## HSPA2 – Heat shock protein family A (Hsp70) member 2 in Chlorocebus sabaeus

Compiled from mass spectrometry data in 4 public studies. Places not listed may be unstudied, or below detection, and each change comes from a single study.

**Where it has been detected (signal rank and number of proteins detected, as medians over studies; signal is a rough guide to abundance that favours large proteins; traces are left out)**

- COS-7 cells — no. 950 of 7900 (1 study)
- Vero E6 cells (Chlorocebus sabaeus with Severe acute respiratory syndrome coronavirus 2) — no. 1200 of 4400 (3 studies, 1000 to 2600)
- Vero E6 cells — no. 1600 of 5100 (2 studies, 660 to 2500)